**LOC100285053 Phenazine biosynthesis PhzC/PhzF protein in Zea mays [B6U0C2]**

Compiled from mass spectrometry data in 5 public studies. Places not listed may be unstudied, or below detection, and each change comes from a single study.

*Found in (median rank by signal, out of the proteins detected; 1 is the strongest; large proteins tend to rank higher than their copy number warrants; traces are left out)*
* root; #180 of 2200 (3 studies, 61 to 950)
* root (Zea mays with Herbaspirillum seropedicae); #200 of 1000 (1 study)
* leaf; #280 of 1500 (1 study)

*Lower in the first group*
* PEG osmotic stress vs control in tolerant line, in leaves of popcorn maize seedlings of the osmotic-tolerant inbred line 1824-2: 3.9× (n=3)
* drought (40% field capacity) vs ambient moisture (80% field capacity), both with autoclaved inoculum, in roots of greenhouse-grown maize plants inoculated with Andropogon virginicus soil rhizobiota: 1.9× (n=3)

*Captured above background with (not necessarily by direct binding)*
* BAM1D-TurboID pull-down vs LTI6A-TurboID control pull-down, in streptavidin pull-downs from shoot apices of maize plants treated with biotin: 2.1× (n=3)